Detergent-soluble cellular fraction of isolated human kidney glomeruli (1 to 228 of 2283)

Glomeruli were isolated from kidney tissue of adolescent and young adult donors. Proteins released by a Triton X-100 buffer and then by an alkaline detergent buffer were pooled to make this cellular fraction. It covers podocytes, glomerular endothelial cells and mesangial cells, while the insoluble matrix was kept separately.

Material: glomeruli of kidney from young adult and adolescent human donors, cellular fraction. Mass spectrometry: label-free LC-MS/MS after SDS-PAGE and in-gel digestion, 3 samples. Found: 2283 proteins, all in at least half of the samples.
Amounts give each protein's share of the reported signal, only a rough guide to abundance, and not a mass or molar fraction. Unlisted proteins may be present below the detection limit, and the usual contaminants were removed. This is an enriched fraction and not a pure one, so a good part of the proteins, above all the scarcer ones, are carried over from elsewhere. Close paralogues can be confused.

| Rank | Gene name | Description | Share (%) | Known location |
| --- | --- | --- | --- | --- |
| 1 | ACTN4 | Alpha-actinin-4 | 3.2 | nucleus and cytoplasm |
| 2 | ATP1A1 | Sodium/potassium-transporting ATPase subunit alpha-1 | 2.5 | cell membrane and basolateral cell membrane |
| 3 | ATP5F1A | ATP synthase F(1) complex subunit alpha, mitochondrial | 2 | mitochondrion and cell membrane |
| 4 | SLC25A5 | ADP/ATP translocase 2 | 1.9 | mitochondrion and membrane |
| 5 | ITGB1 | Integrin beta-1 | 1.5 | cell membrane and cell projection |
| 6 | MME | Neprilysin | 1.2 | cell membrane |
| 7 | VIM | Vimentin | 1.1 | cytoplasm and cytoskeleton |
| 8 | HSP90B1 | Endoplasmin | 1 | endoplasmic reticulum and sarcoplasmic reticulum lumen |
| 9 | SPTAN1 | Spectrin alpha chain, non-erythrocytic 1 | 0.92 | cytoplasm and cytoskeleton |
| 10 | PODXL | Podocalyxin | 0.88 |  |
| 11 | ACTA2 | Actin, aortic smooth muscle | 0.84 | cytoplasm and cytoskeleton |
| 12 | ANXA2 | Annexin A2 | 0.84 | secreted and extracellular space |
| 13 | VDAC1 | Non-selective voltage-gated ion channel VDAC1 | 0.83 | mitochondrion and cell membrane |
| 14 | SLC25A3 | cDNA FLJ90278 fis, clone NT2RP1000325, highly similar to Phosphate carrier protein, mitochondrialprecursor | 0.82 |  |
| 15 | HSPA5 | Endoplasmic reticulum chaperone BiP | 0.82 | endoplasmic reticulum and melanosome |
| 16 | LMNA | Prelamin-A/C | 0.74 | nucleus and nucleoplasm |
| 17 | ITGA3 | Integrin alpha-3 | 0.74 | cell membrane and cell projection |
| 18 | ITGA1 | Integrin alpha-1 | 0.73 | membrane |
| 19 | ALB | Albumin | 0.73 | secreted |
| 20 | CLTC | Clathrin heavy chain | 0.68 |  |
| 21 | SPTBN1 | Spectrin beta chain, non-erythrocytic 1 | 0.67 | cytoplasm and cytoskeleton |
| 22 | GLUD1 | Glutamate dehydrogenase 1, mitochondrial | 0.64 | mitochondrion and endoplasmic reticulum |
| 23 | ANPEP | aminopeptidase | 0.63 |  |
| 24 | ALDOB | Fructose-bisphosphate aldolase B | 0.61 | cytoplasm and cytosol |
| 25 | MSN | Moesin | 0.56 | cell membrane and cytoplasm |
| 26 | H4C1 | Histone H4 | 0.56 | nucleus and chromosome |
| 27 | GAPDH | Glyceraldehyde-3-phosphate dehydrogenase | 0.56 | cytoplasm and cytosol |
| 28 | NNT | NAD(P) transhydrogenase, mitochondrial | 0.55 | mitochondrion |
| 29 | LDHB | L-lactate dehydrogenase B chain | 0.55 | cytoplasm and mitochondrion |
| 30 | HADHA | Trifunctional enzyme subunit alpha, mitochondrial | 0.54 | mitochondrion |
| 31 | HSPD1 | 60 kDa heat shock protein, mitochondrial | 0.53 | mitochondrion |
| 32 | ATP5PO | ATP synthase peripheral stalk subunit OSCP, mitochondrial | 0.53 | mitochondrion |
| 33 | PDIA3 | Protein disulfide-isomerase | 0.51 |  |
| 34 | SDHA | Succinate dehydrogenase [ubiquinone] flavoprotein subunit, mitochondrial | 0.51 | mitochondrion |
| 35 | VDAC2 | Voltage-dependent anion-selective channel protein 2 | 0.5 |  |
| 36 | UQCRC1 | Cytochrome b-c1 complex subunit 1, mitochondrial | 0.5 | mitochondrion |
| 37 | GATM | Glycine amidinotransferase, mitochondrial | 0.48 | mitochondrion and cytoplasm |
| 38 | ENPEP | aminopeptidase | 0.48 |  |
| 39 | PHB2 | Prohibitin-2 | 0.47 | mitochondrion and cytoplasm |
| 40 | PCYOX1 | Prenylcysteine oxidase 1 | 0.45 | lysosome |
| 41 | ATP1B1 | Sodium/potassium-transporting ATPase subunit beta-1 | 0.45 | cell membrane and apical cell membrane |
| 42 | MDH2 | malate dehydrogenase | 0.44 |  |
| 43 | ATP5PB | ATP synthase peripheral stalk subunit b, mitochondrial | 0.44 | mitochondrion |
| 44 | DYSF | Dysferlin | 0.43 | cell membrane and sarcolemma |
| 45 | CANX | Calnexin | 0.43 | endoplasmic reticulum and mitochondrion |
| 46 | HLA-DRA | HLA class II histocompatibility antigen, DR alpha chain | 0.41 | cell membrane and endoplasmic reticulum |
| 47 | ACO2 | Aconitate hydratase, mitochondrial | 0.41 |  |
| 48 | ALDH6A1 | Methylmalonate-semialdehyde/malonate-semialdehyde dehydrogenase [acylating], mitochondrial | 0.41 | mitochondrion |
| 49 | H2BC18 | Histone H2B type 2-F | 0.38 | nucleus and chromosome |
| 50 | AIFM1 | Apoptosis-inducing factor 1, mitochondrial | 0.38 | mitochondrion and cytoplasm |
| 51 | UGT2B7 | UDP-glucuronosyltransferase 2B7 | 0.38 | endoplasmic reticulum |
| 52 | ANXA6 | Annexin A6 | 0.37 | cytoplasm and melanosome |
| 53 | UQCRC2 | Cytochrome b-c1 complex subunit 2, mitochondrial | 0.37 | mitochondrion |
| 54 | HSD17B12 | Very-long-chain 3-oxoacyl-CoA reductase | 0.37 | endoplasmic reticulum |
| 55 | TUBA1C | tubulin alpha chain | 0.37 |  |
| 56 | NDUFS1 | NADH-ubiquinone oxidoreductase 75 kDa subunit, mitochondrial | 0.37 | mitochondrion |
| 57 | ENO1 | Alpha-enolase | 0.37 | cytoplasm and cell membrane |
| 58 | COX2 | Cytochrome c oxidase subunit 2 | 0.36 |  |
| 59 | TUBB | Tubulin beta chain | 0.36 | cytoplasm and cytoskeleton |
| 60 | LRP2 | Low-density lipoprotein receptor-related protein 2 | 0.35 | apical cell membrane and endosome lumen |
| 61 | MAOB | Amine oxidase [flavin-containing] B | 0.34 | mitochondrion |
| 62 | COX4I1 | Cytochrome c oxidase subunit 4 isoform 1, mitochondrial | 0.34 | mitochondrion |
| 63 | PLEC | Plectin | 0.34 | cytoplasm and cytoskeleton |
| 64 | CYB5R3 | NADH-cytochrome b5 reductase | 0.33 |  |
| 65 | HSPA1B | Heat shock 70 kDa protein 1B | 0.32 |  |
| 66 | HSPA9 | cDNA FLJ51907, highly similar to Stress-70 protein, mitochondrial | 0.32 |  |
| 67 | ASS1 | Argininosuccinate synthase | 0.32 | cytoplasm and cytosol |
| 68 | ATP5C1 | ATP synthase subunit gamma | 0.32 |  |
| 69 | RPN1 | Dolichyl-diphosphooligosaccharide--protein glycosyltransferase subunit 1 | 0.32 | endoplasmic reticulum and melanosome |
| 70 | P4HB | Protein disulfide-isomerase | 0.32 | endoplasmic reticulum and melanosome |
| 71 | TPI1 | Triosephosphate isomerase | 0.31 | cytoplasm |
| 72 | ACAT1 | Acetyl-CoA acetyltransferase, mitochondrial | 0.31 | mitochondrion |
| 73 | TLN1 | Talin-1 | 0.3 | cell projection and ruffle membrane |
| 74 | BHMT | cDNA, FLJ96222, highly similar to Homo sapiens betaine-homocysteine methyltransferase (BHMT), mRNA | 0.3 |  |
| 75 | PPIB | peptidyl-prolyl cis-trans isomerase | 0.29 |  |
| 76 | B2M | Beta-2-microglobulin | 0.28 |  |
| 77 | IMMT | MICOS complex subunit MIC60 | 0.28 | mitochondrion |
| 78 | GNB2 | Guanine nucleotide-binding protein G(I)/G(S)/G(T) subunit beta-2 | 0.28 | cytoplasm and perinuclear region |
| 79 | ITGAV | Integrin alpha-V | 0.28 | cell membrane and cell junction |
| 80 | SLC44A2 | choline transporter-like protein 2 isoform 2 | 0.27 |  |
| 81 | SLC25A6 | ADP/ATP translocase 3 | 0.27 | mitochondrion and membrane |
| 82 | ACADVL | Very long-chain specific acyl-CoA dehydrogenase, mitochondrial | 0.26 | mitochondrion |
| 83 | ECHS1 | Enoyl-CoA hydratase, mitochondrial | 0.26 | mitochondrion |
| 84 | HADHB | Trifunctional enzyme subunit beta, mitochondrial | 0.26 | mitochondrion and endoplasmic reticulum |
| 85 | PRDX1 | Peroxiredoxin-1 | 0.26 | cytoplasm and melanosome |
| 86 | EPHX1 | Epoxide hydrolase 1 | 0.25 | microsome membrane and endoplasmic reticulum |
| 87 | SQOR | Sulfide:quinone oxidoreductase, mitochondrial | 0.25 | mitochondrion |
| 88 | B4DJ30 | cDNA FLJ61290, highly similar to Neutral alpha-glucosidase AB | 0.25 |  |
| 89 | PECAM1 | cDNA FLJ58394, highly similar to Platelet endothelial cell adhesion molecule | 0.24 |  |
| 90 | HSD11B2 | 11-beta-hydroxysteroid dehydrogenase type 2 | 0.24 | microsome and endoplasmic reticulum |
| 91 | SDHB | Succinate dehydrogenase [ubiquinone] iron-sulfur subunit, mitochondrial | 0.23 | mitochondrion |
| 92 | HSD17B4 | cDNA, FLJ92803, highly similar to Homo sapiens hydroxysteroid (17-beta) dehydrogenase 4 (HSD17B4), mRNA | 0.23 |  |
| 93 | HSP90AB1 | Heat shock protein HSP 90-beta | 0.22 | cytoplasm and melanosome |
| 94 | COL18A1 | collagen, type XVIII, alpha 1, isoform CRA_d | 0.22 |  |
| 95 | HSPA8 | Heat shock cognate 71 kDa protein | 0.22 | cytoplasm and melanosome |
| 96 | GOT2 | aspartate aminotransferase | 0.22 |  |
| 97 | ACSM2B | cDNA FLJ76695, highly similar to Homo sapiens acyl-CoA synthetase medium-chain family member 2 (ACSM2), nuclear gene encoding mitochondrial protein, mRNA | 0.22 |  |
| 98 | CD81 | tetraspanin | 0.22 |  |
| 99 | GPX3 | Glutathione peroxidase 3 | 0.22 | secreted |
| 100 | ACY1 | Aminoacylase-1 | 0.21 | cytoplasm |
| 101 | ATP5PD | ATP synthase peripheral stalk subunit d, mitochondrial | 0.21 | mitochondrion |
| 102 | GNAI2 | Guanine nucleotide-binding protein G(i) subunit alpha-2 | 0.21 | cytoplasm and cytoskeleton |
| 103 | MYH9 | Myosin-9 | 0.21 | cytoplasm and cytoskeleton |
| 104 | SLC25A4 | ADP/ATP translocase 1 | 0.21 | mitochondrion and membrane |
| 105 | FLNA | Filamin-A | 0.21 | cytoplasm and cell cortex |
| 106 | HSPG2 | Heparan sulfate proteoglycan 2 (Perlecan), isoform CRA_b | 0.21 |  |
| 107 | PRDX3 | Thioredoxin-dependent peroxide reductase, mitochondrial | 0.21 | mitochondrion and cytoplasm |
| 108 | CYC1 | Uncharacterized protein | 0.21 |  |
| 109 | SUCLG2 | Succinate--CoA ligase [GDP-forming] subunit beta, mitochondrial | 0.21 | mitochondrion |
| 110 | PGK1 | Phosphoglycerate kinase 1 | 0.2 | cytoplasm and cytosol |
| 111 | NDUFS2 | NADH dehydrogenase [ubiquinone] iron-sulfur protein 2, mitochondrial | 0.2 | mitochondrion |
| 112 | LAMA5 | Laminin subunit alpha-5 | 0.19 | secreted and extracellular space |
| 113 | SLC3A2 | 4F2 cell-surface antigen heavy chain | 0.19 |  |
| 114 | CRYZ | Quinone oxidoreductase | 0.19 | cytoplasm |
| 115 | ATP2A2 | Sarcoplasmic/endoplasmic reticulum calcium ATPase 2 | 0.19 | endoplasmic reticulum and sarcoplasmic reticulum membrane |
| 116 | APOE | Apolipoprotein E | 0.19 | secreted and extracellular space |
| 117 | NPHS2 | Podocin | 0.19 | cell membrane and endoplasmic reticulum |
| 118 | VCL | Vinculin | 0.19 | cell membrane and cell junction |
| 119 | DECR1 | 2,4-dienoyl-CoA reductase [(3E)-enoyl-CoA-producing], mitochondrial | 0.19 | mitochondrion |
| 120 | ALDH7A1 | Alpha-aminoadipic semialdehyde dehydrogenase | 0.19 | cytoplasm and cytosol |
| 121 | ITGA8 | cDNA FLJ54639, highly similar to Integrin alpha-8 | 0.19 |  |
| 122 | MYOF | Myoferlin | 0.18 | cell membrane and nucleus |
| 123 | SLC25A11 | Mitochondrial 2-oxoglutarate/malate carrier protein | 0.18 | mitochondrion |
| 124 | OGDH | 2-oxoglutarate dehydrogenase complex component E1 | 0.18 | mitochondrion and nucleus |
| 125 | MTARC2 | Mitochondrial amidoxime reducing component 2 | 0.18 | mitochondrion and peroxisome |
| 126 | CAT | Catalase | 0.18 | peroxisome |
| 127 | LGALS1 | Galectin-1 | 0.17 | secreted and extracellular space |
| 128 | SLC25A1 | plasma membrane citrate carrier | 0.17 |  |
| 129 | SFXN1 | Sideroflexin-1 | 0.17 | mitochondrion |
| 130 | ACADM | Acyl-Coenzyme A dehydrogenase, C-4 to C-12 straight chain, isoform CRA_a | 0.17 |  |
| 131 | NDUFA9 | Similar to NADH dehydrogenase (Ubiquinone) 1 alpha subcomplex, 9 (39kD) | 0.16 |  |
| 132 | STOM | Stomatin | 0.16 | cell membrane and cytoplasm |
| 133 | NDUFV1 | NADH dehydrogenase [ubiquinone] flavoprotein 1, mitochondrial | 0.16 |  |
| 134 | ALDH4A1 | Delta-1-pyrroline-5-carboxylate dehydrogenase, mitochondrial | 0.16 | mitochondrion |
| 135 | CNDP2 | Cytosolic non-specific dipeptidase | 0.16 | cytoplasm |
| 136 | UGT1A9 | UDP-glucuronosyltransferase 1A9 | 0.16 | endoplasmic reticulum |
| 137 | ATP5MG | ATP synthase F(0) complex subunit g, mitochondrial | 0.16 | mitochondrion |
| 138 | EHHADH | Peroxisomal bifunctional enzyme | 0.16 | peroxisome |
| 139 | ATP2B4 | Plasma membrane calcium-transporting ATPase 4 | 0.16 | cell membrane and cell projection |
| 140 | RAB1B | Ras-related protein Rab-1B | 0.16 | cytoplasm and membrane |
| 141 | ACSL1 | cDNA FLJ76467, highly similar to Homo sapiens acyl-CoA synthetase long-chain family member 1 (ACSL1), mRNA | 0.16 |  |
| 142 | PPIA | Peptidyl-prolyl cis-trans isomerase A | 0.16 | cytoplasm and secreted |
| 143 | CTSD | Cathepsin D | 0.16 |  |
| 144 | ALDOA | Fructose-bisphosphate aldolase A | 0.16 | cytoplasm and myofibril |
| 145 | ACAA2 | 3-ketoacyl-CoA thiolase, mitochondrial | 0.15 | mitochondrion |
| 146 | PDIA6 | Protein disulfide-isomerase A6 | 0.15 | endoplasmic reticulum and cell membrane |
| 147 | SLCO2A1 | Solute carrier organic anion transporter family member 2A1 | 0.15 | cell membrane and basal cell membrane |
| 148 | PKM | Pyruvate kinase PKM | 0.15 | cytoplasm and nucleus |
| 149 | RAP1B | Ras-related protein Rap-1b | 0.15 | cell membrane and cytoplasm |
| 150 | SOD2 | superoxide dismutase | 0.15 |  |
| 151 | UGT1A6 | UDP-glucuronosyltransferase 1A6 | 0.15 | microsome and endoplasmic reticulum |
| 152 | MAOA | Amine oxidase [flavin-containing] A | 0.14 | mitochondrion |
| 153 | RPN2 | Dolichyl-diphosphooligosaccharide--protein glycosyltransferase subunit 2 | 0.14 | endoplasmic reticulum |
| 154 | ECH1 | Delta(3,5)-Delta(2,4)-dienoyl-CoA isomerase, mitochondrial | 0.14 | mitochondrion and peroxisome |
| 155 | PEBP1 | Phosphatidylethanolamine-binding protein 1 | 0.14 | cytoplasm |
| 156 | LAMP1 | Lysosome-associated membrane glycoprotein 1 | 0.14 | lysosome and endosome membrane |
| 157 | YWHAE | 14-3-3 protein epsilon | 0.14 | nucleus and cytoplasm |
| 158 | NDUFS3 | NADH dehydrogenase [ubiquinone] iron-sulfur protein 3, mitochondrial | 0.14 | mitochondrion |
| 159 | CD9 | tetraspanin | 0.14 |  |
| 160 | VCP | Transitional endoplasmic reticulum ATPase | 0.14 | cytoplasm and cytosol |
| 161 | CUBN | Cubilin | 0.14 | apical cell membrane and cell membrane |
| 162 | UQCRFS1 | Cytochrome b-c1 complex subunit Rieske, mitochondrial | 0.14 | mitochondrion |
| 163 | DSP | Desmoplakin | 0.14 | cell junction and desmosome |
| 164 | CYB5A | Cytochrome b5 | 0.13 | endoplasmic reticulum and microsome membrane |
| 165 | TSPAN9 | Tetraspanin-9 | 0.13 | membrane |
| 166 | ATP5J2-PTCD1 | ATP5J2-PTCD1 readthrough | 0.13 |  |
| 167 | HSPB1 | Heat shock protein beta-1 | 0.13 | cytoplasm and nucleus |
| 168 | DLD | Dihydrolipoyl dehydrogenase | 0.13 |  |
| 169 | DPP4 | Dipeptidyl peptidase 4 | 0.13 | secreted and cell membrane |
| 170 | CYB5R1 | NADH-cytochrome b5 reductase 1 | 0.13 | membrane |
| 171 | GSTP1 | Glutathione S-transferase P | 0.13 | cytoplasm and mitochondrion |
| 172 | CKAP4 | Cytoskeleton-associated protein 4 | 0.13 | endoplasmic reticulum and cell membrane |
| 173 | JUP | Junction plakoglobin | 0.13 | cell junction and adherens junction |
| 174 | LRPPRC | Leucine-rich PPR motif-containing protein, mitochondrial | 0.13 | mitochondrion and nucleus |
| 175 | GSN | cDNA FLJ53698, highly similar to Gelsolin | 0.12 |  |
| 176 | EZR | Ezrin | 0.12 |  |
| 177 | NDUFB10 | NADH dehydrogenase [ubiquinone] 1 beta subcomplex subunit 10 | 0.12 | mitochondrion |
| 178 | CD151 | tetraspanin | 0.12 |  |
| 179 | PCCA | Propionyl-CoA carboxylase alpha chain, mitochondrial | 0.12 | mitochondrion |
| 180 | ANXA4 | Annexin A4 | 0.12 | zymogen granule membrane |
| 181 | NDUFA10 | NADH dehydrogenase [ubiquinone] 1 alpha subcomplex subunit 10, mitochondrial | 0.12 | mitochondrion |
| 182 | ATP5MK | ATP synthase F(0) complex subunit k, mitochondrial | 0.12 | mitochondrion |
| 183 | SUN2 | cDNA FLJ55508, highly similar to Sad1/unc-84-like protein 2 | 0.12 |  |
| 184 | APMAP | Adipocyte plasma membrane-associated protein | 0.12 | membrane |
| 185 | RRAS | Ras-related protein R-Ras | 0.12 | cell membrane |
| 186 | COX5A | Cytochrome c oxidase subunit 5A, mitochondrial | 0.12 | mitochondrion |
| 187 | FH | Fumarate hydratase, mitochondrial | 0.12 | mitochondrion and cytoplasm |
| 188 | PRKCSH | cDNA FLJ59211, highly similar to Glucosidase 2 subunit beta | 0.12 |  |
| 189 | HYOU1 | Hypoxia up-regulated protein 1 | 0.12 | endoplasmic reticulum |
| 190 | CS | Citrate synthase, mitochondrial | 0.12 | mitochondrion |
| 191 | CPT1A | cDNA, FLJ95058, highly similar to Homo sapiens carnitine palmitoyltransferase 1A (liver) (CPT1A),nuclear gene encoding mitochondrial protein, mRNA | 0.12 |  |
| 192 | LAMB2 | Laminin subunit beta-2 | 0.12 | secreted and extracellular space |
| 193 | FBP1 | Fructose-1,6-bisphosphatase 1 | 0.11 |  |
| 194 | DCXR | L-xylulose reductase | 0.11 |  |
| 195 | NPHS1 | Nephrin | 0.11 | cell membrane |
| 196 | GNB1 | cDNA, FLJ92996, highly similar to Homo sapiens guanine nucleotide binding protein (G protein), beta polypeptide 1 (GNB1), mRNA | 0.11 |  |
| 197 | GNA11 | Guanine nucleotide-binding protein subunit alpha-11 | 0.11 | cell membrane and cytoplasm |
| 198 | PCK2 | Phosphoenolpyruvate carboxykinase [GTP], mitochondrial | 0.11 | mitochondrion |
| 199 | RPS27A | Ubiquitin-40S ribosomal protein S27a | 0.11 |  |
| 200 | NDUFA13 | NADH dehydrogenase [ubiquinone] 1 alpha subcomplex subunit 13 | 0.11 | mitochondrion and nucleus |
| 201 | EHD3 | EH domain-containing protein 3 | 0.11 | recycling endosome membrane and cell membrane |
| 202 | ANO6 | Anoctamin-6 | 0.11 | cell membrane |
| 203 | DDOST | Dolichyl-diphosphooligosaccharide--protein glycosyltransferase 48 kDa subunit | 0.11 | endoplasmic reticulum |
| 204 | ALDH1A1 | Aldehyde dehydrogenase 1A1 | 0.11 | cytoplasm and cytosol |
| 205 | TMEM109 |  | 0.11 |  |
| 206 | MGST3 | Glutathione S-transferase 3, mitochondrial | 0.11 | mitochondrion |
| 207 | DLST | Dihydrolipoyllysine-residue succinyltransferase component of 2-oxoglutarate dehydrogenase complex, mitochondrial | 0.11 | mitochondrion and nucleus |
| 208 | ASAH1 | N-acylsphingosine amidohydrolase (acid ceramidase) 1, isoform CRA_c | 0.11 |  |
| 209 | PDIA4 | Protein disulfide-isomerase A4 | 0.1 | endoplasmic reticulum and melanosome |
| 210 | TMED10 | Transmembrane emp24 domain-containing protein 10 | 0.1 | endoplasmic reticulum and Golgi |
| 211 | HADH | Hydroxyacyl-coenzyme A dehydrogenase, mitochondrial | 0.1 | mitochondrion |
| 212 | NDUFA4 | Cytochrome c oxidase subunit NDUFA4 | 0.1 | mitochondrion |
| 213 | UQCRB | Cytochrome b-c1 complex subunit 7 | 0.1 | mitochondrion |
| 214 | LDHA | L-lactate dehydrogenase A chain | 0.1 | cytoplasm |
| 215 | ERP44 | Endoplasmic reticulum resident protein 44 | 0.1 | endoplasmic reticulum |
| 216 | CR1 | Complement receptor type 1 | 0.1 |  |
| 217 | COX6C | Cytochrome c oxidase subunit 6C | 0.1 | mitochondrion |
| 218 | ALDH3A2 | Aldehyde dehydrogenase family 3 member A2 | 0.1 | microsome membrane and endoplasmic reticulum |
| 219 | ABAT | 4-aminobutyrate aminotransferase, mitochondrial | 0.1 | mitochondrion |
| 220 | NES | nestin, isoform CRA_c | 0.099 |  |
| 221 | CDC42 | Cell division control protein 42 homolog | 0.099 | cell membrane and cytoplasm |
| 222 | A0A024R1F4 | hCG2010666, isoform CRA_a | 0.098 |  |
| 223 | H1-0 | Histone H1.0 | 0.098 | nucleus and chromosome |
| 224 | LAMC1 | Laminin subunit gamma-1 | 0.097 | secreted and extracellular space |
| 225 | CTNNA1 | Catenin alpha-1 | 0.097 | cytoplasm and cytoskeleton |
| 226 | SCARB2 | Lysosome membrane protein 2 | 0.097 |  |
| 227 | DHRS7 | Dehydrogenase/reductase SDR family member 7 | 0.097 | endoplasmic reticulum |
| 228 | ICAM1 | Intercellular adhesion molecule 1 | 0.097 | membrane |

Alpha-actinin-4, a podocyte cytoskeletal protein, ranks highest, and podocalyxin and integrin α3 are also prominent. Proximal tubule proteins such as aldolase B, glycine amidinotransferase, aminopeptidase N and UGT2B7 are also abundant, which shows that the glomerular isolates carry tubular fragments.